== NRN1 Neuritin in Homo sapiens [Q9NPD7] ==

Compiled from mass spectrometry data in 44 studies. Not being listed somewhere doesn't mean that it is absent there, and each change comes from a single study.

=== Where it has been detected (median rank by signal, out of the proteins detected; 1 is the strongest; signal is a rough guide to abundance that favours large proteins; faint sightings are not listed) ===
cerebrospinal fluid	rank 360 of 780 (15 studies, middle half 300 to 430)
cerebral cortex	rank 1100 of 6200 (2 studies, 980 to 1200)
blood serum	rank 770 of 1300 (1 study)
prefrontal cortex	rank 2200 of 8500 (1 study)
hippocampus	rank 1800 of 4100 (3 studies, 1000 to 2600)
hippocampal graft (Homo sapiens with Mus musculus)	rank 2500 of 7600 (1 study)
occipital cortex	rank 1900 of 3800 (1 study)
dorsolateral prefrontal cortex	rank 1600 of 2800 (1 study)
parietal cortex	rank 2000 of 3700 (1 study)
temporal cortex	rank 2300 of 4800 (2 studies, 2000 to 2600)
temporal lobe	rank 2000 of 3800 (1 study)
frontal cortex	rank 2100 of 4100 (3 studies, 1600 to 2800)
premotor cortex	rank 2300 of 3700 (1 study)
A673 cells	rank 3600 of 6300 (1 study)
iPSC-derived dopaminergic neurons	rank 4200 of 8800 (1 study)
white matter	rank 4500 of 6900 (1 study)

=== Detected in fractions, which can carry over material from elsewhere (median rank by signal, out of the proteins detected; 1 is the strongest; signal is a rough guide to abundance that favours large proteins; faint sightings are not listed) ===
Jurkat cells, SMA-resistant membranes	rank 340 of 1500 (1 study)
cerebrospinal fluid, bead-enriched fraction	rank 440 of 1500 (1 study)
hippocampus, RIPA buffer extract	rank 890 of 4200 (1 study)
SK-N-AS cells, plasma membrane	rank 1000 of 4400 (1 study)
HEK293T cells, extracellular vesicles	rank 1200 of 4200 (1 study)

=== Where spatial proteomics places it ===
plasma membrane	HEK293 cells

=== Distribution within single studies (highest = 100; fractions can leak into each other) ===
REH cells 100, COG-LL-317 cells 99, MOLT-17 cells 69, MOLT-16 cells 41, down to HPB-ALL cells 3
SK-N-AS cells 100, Jurkat cells 22, HEK293T cells 22

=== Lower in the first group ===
development group (neonates and infants) vs children and adults, in brain microvessels isolated from post-mortem human cortex: 3x (n=10)
subarachnoid hemorrhage vs control, in cerebrospinal fluid from human patients: 3.1x (n=4)
miR-34a vs negative control siRNA, in human HEK293T cells: 1.6x (n=5)
abasic-modified miR-34a vs negative control siRNA, in human HEK293T cells: 1.5x (n=5)
MG132 vs DMSO in complete medium, in human HEK293T cells: quantified only in DMSO complete (n=4)
semantic dementia vs non-demented controls, in laser-microdissected grey matter of temporal cortex from human post-mortem brain: 1.8x (n=22)
early-onset Alzheimer's disease vs age-matched cognitively unimpaired younger controls, in post-mortem middle temporal lobe grey matter from human donors: 2x (n=11)
late-onset Alzheimer's disease vs age-matched cognitively unimpaired older controls, in post-mortem middle temporal lobe grey matter from human donors: 1.7x (n=31)

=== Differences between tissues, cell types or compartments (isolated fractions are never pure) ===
density fraction 4 (endo-lysosomal-enriched EVs) vs fraction 1 (plasma membrane-enriched EVs), in extracellular vesicles isolated by density gradient from postmortem brain tissue of individuals with Alzheimer's disease: 9.1x lower (n=8)
density fraction 8 vs fraction 1, in extracellular vesicles isolated by density gradient from postmortem brain tissue of individuals with Alzheimer's disease: 9.8x lower (n=5)
isolated cerebral vessels vs bulk cortical tissue, in cortical brain tissue of healthy adult humans: 6x lower (n=4)
extracellular vesicles vs input CSF, in Homo sapiens cerebrospinal fluid: 2.8x lower (n=2, technical repeats)